**MILR1 (Allergin-1), Homo sapiens**

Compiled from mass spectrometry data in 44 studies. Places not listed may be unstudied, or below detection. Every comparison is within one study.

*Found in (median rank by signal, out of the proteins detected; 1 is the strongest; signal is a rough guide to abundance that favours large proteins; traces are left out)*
  neutrophils; rank 1700 of 2500 (1 study)
  iPSC-derived microglia; rank 3100 of 6700 (2 studies, 3000 to 3100)
  MV4-11 cells; rank 3000 of 4600 (2 studies, 1500 to 4600)
  iPSC-derived macrophages; rank 3300 of 5300 (1 study)
  OCI-Ly1 cells; rank 4200 of 7900 (1 study)
  THP-1 cells; rank 4200 of 7100 (1 study)
  MDA-MB-231 cells; rank 4900 of 9400 (1 study)
  monocyte-derived macrophages; rank 3900 of 5700 (1 study)
  PSN1 cells; rank 5100 of 8900 (1 study)
  microglia; rank 4800 of 7200 (1 study)
  NALM-6 cells; rank 5100 of 8100 (1 study)
  SW1990 cells; rank 4800 of 7000 (1 study)
  mesenchymal stem cells; rank 4900 of 7200 (2 studies, 4700 to 5100)
  H441 cells; rank 5200 of 7600 (1 study)
  SEM cells; rank 5400 of 8100 (1 study)
  aortic endothelial cells; rank 5800 of 8600 (1 study)
  HT-1080 cells; rank 5900 of 8900 (1 study)
  cardiac endothelial cells; rank 5800 of 8400 (1 study)
  PC-3 cells; rank 6100 of 9000 (1 study)

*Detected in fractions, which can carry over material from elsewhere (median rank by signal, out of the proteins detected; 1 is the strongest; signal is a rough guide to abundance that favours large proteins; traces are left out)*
  REH cells, cell surface; rank 78 of 2300 (1 study)
  THP-1 cells, cell surface; rank 88 of 540 (1 study)
  B-ALL cell lines, cell surface; rank 200 of 750 (1 study)
  TOM-1 cells, cell surface; rank 360 of 2300 (1 study)
  KOPN-8 cells, cell surface; rank 370 of 2100 (1 study)
  SUP-B15 cells, cell surface; rank 440 of 2300 (1 study)
  plasma cells, cell surface; rank 800 of 3500 (1 study)
  SEM cells, cell surface; rank 700 of 2400 (1 study)

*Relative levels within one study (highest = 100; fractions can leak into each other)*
  REH cells cell surface 100, TOM-1 cells cell surface 12, KOPN-8 cells cell surface 11, SUP-B15 cells cell surface 9, down to EBV B lymphoblastoid cells cell surface 1
  MM1 cells 100, Mono-Mac-6 cells 34, MV4-11 cells 30, MM6 cells 28, down to Kasumi-1 cells 8
  REH cells 100, MHH-CALL-3 cells 95, COG-LL-394h cells 89, COG-LL-319h cells 78, down to MOLT-14 cells 6
  NCI-H1437 cells culture medium 100, NCI-H1975 cells culture medium 40
  fractions of MDA-MB-231 cells: motile vesicles 100, small extracellular vesicles 49, blebbisomes 27

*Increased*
  LYN knockout vs wild type — secreted proteins in serum-free conditioned medium of human HS-5 bone marrow stromal cells — quantified only in LYN KO (n=3)
  NEDD4 siRNA knockdown vs control siRNA — human MDA-MB-231 breast cancer cells — 1.3× (n=3)
  palbociclib (7 days) vs DMSO, in serum-containing medium — human MDA-MB-231 breast cancer cells — 2.3× (n=2)
  5 uM brequinar (24 h) vs DMSO — human PaTu-8902 pancreatic cancer cells — 1.9× (n=3)
  CTCF degradation by IAA (24 h) vs untreated — human SEM B-cell acute lymphoblastic leukemia cells carrying an auxin-inducible degron on CTCF — 1.4× (n=3)
  CTCF degradation by IAA (48 h) vs untreated — human SEM B-cell acute lymphoblastic leukemia cells carrying an auxin-inducible degron on CTCF — 1.9× (n=3)
  40 nM bis-HTE-dd-cGAMP for 18 h vs untreated — human THP-1 monocytic cells — 1.7× (n=4)
  PMA-differentiated M0 macrophages vs undifferentiated THP-1 monocytes — PMA-differentiated human THP-1 macrophages vs human THP-1 cells — 1.8× (n=3)
  chloroquine vs untreated — small extracellular vesicles from human triple-negative breast cancer cells — 1.5× (n=3)

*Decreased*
  gefitinib-resistant HCC827/GR vs parental HCC827 — human HCC827 lung adenocarcinoma cells — quantified only in HCC827 parental (n=3)
  elesclomol with CuCl2 vs vehicle (DMSO) — human HT-1080 fibrosarcoma cells — 1.4× (n=3)
  RSL3 vs vehicle (DMSO) — human HT-1080 fibrosarcoma cells — 1.5× (n=3)
  large cell neuroendocrine carcinoma vs adenocarcinoma — early-stage non-small cell lung cancer tumours — 1.3× (n=10)
  WEHI-092 (6 h) vs DMSO — human MDA-MB-231 breast cancer cells — 1.6× (n=5)
  interferon gamma (M1 polarisation) vs M-CSF-only control — surface proteins of human monocyte-derived macrophages differentiated in culture from CD14+ blood monocytes — 2.5× (n=2)
  M1 polarization (LPS + IFN-gamma) vs M2 polarization (IL-4 + IL-13) — in vitro polarized macrophages derived from blood monocytes of healthy donors — 4× (n=3)
  10 µM TBBPS vs DMSO (4 days) — in vitro differentiated human SGBS adipocytes — 2.9× (n=4)
  rosiglitazone vs DMSO (8 days) — in vitro differentiated human SGBS adipocytes — 3.9× (n=3)
  10 µM TBBPA vs DMSO (8 days) — in vitro differentiated human SGBS adipocytes — 2.1× (n=4)
  10 µM TBBPS vs DMSO (8 days) — in vitro differentiated human SGBS adipocytes — 4.9× (n=4)
  10 µM TCBPS vs DMSO (8 days) — in vitro differentiated human SGBS adipocytes — 2.3× (n=4)
  DOT1L inhibitor plus EZH2 inhibitor vs DMSO — human SU-DHL-6 diffuse large B cell lymphoma cells — 1.6× (n=4)
  MVA infection (12 h) vs mock-infected (12 h) — PMA-differentiated human THP-1 macrophages — 4.5× (n=2)
  MVA infection with cytosine arabinoside (12 h) vs mock-infected (12 h) — PMA-differentiated human THP-1 macrophages — 4.3× (n=2)
  heat-inactivated MVA (12 h) vs mock-infected (12 h) — PMA-differentiated human THP-1 macrophages — 2× (n=2)

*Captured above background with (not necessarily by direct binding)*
  anti-PD-L1 proximity biotinylation pull-down vs IgG1 isotype control — streptavidin pull-downs of surface proximity-biotinylated proteins from human BLM melanoma cells — 4.3× (n=3)

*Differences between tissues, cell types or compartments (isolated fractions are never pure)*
  MoVes vs small EVs — extracellular vesicles from human MDA-MB-231 breast cancer cells — 2.1× higher (n=3)

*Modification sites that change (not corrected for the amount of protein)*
  S288 phosphorylation (Q7Z6M3): 10% serum (10 min) vs untreated — human cardiac myocytes (HCM) in culture — 35× higher (n=4)